SAOUHSC_01055, Inositol monophosphatase family protein, putative, Staphylococcus aureus

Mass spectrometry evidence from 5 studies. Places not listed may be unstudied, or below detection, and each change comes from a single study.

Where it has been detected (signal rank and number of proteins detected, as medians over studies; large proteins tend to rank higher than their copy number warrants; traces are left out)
• cultured cells  no. 630 of 1500 (5 studies, 540 to 700)

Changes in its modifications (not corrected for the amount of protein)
• S136 phosphorylation (Q2G2G4): Staphylococcus aureus NCTC 8325 cells | acidic pH 5.5 vs pH 7.4, wild type | 2.3x lower (n=4)
• S32 phosphorylation (Q2G2G4): Staphylococcus aureus NCTC 8325 cells | acidic pH 5.5 vs pH 7.4, wild type | 4.3x lower (n=4)